# A0A0D9RGF2, Protein phosphatase 4 regulatory subunit 2, Chlorocebus sabaeus

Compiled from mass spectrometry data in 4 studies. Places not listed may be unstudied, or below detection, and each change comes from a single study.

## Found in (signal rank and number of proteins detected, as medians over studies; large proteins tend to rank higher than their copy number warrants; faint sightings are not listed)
* Vero E6 cells; rank 1400 of 5100 (2 studies, 980 to 1700)
* Vero E6 cells (Chlorocebus sabaeus with Severe acute respiratory syndrome coronavirus 2); rank 1800 of 4400 (3 studies, 1300 to 2200)
* COS-7 cells; rank 5200 of 7900 (1 study)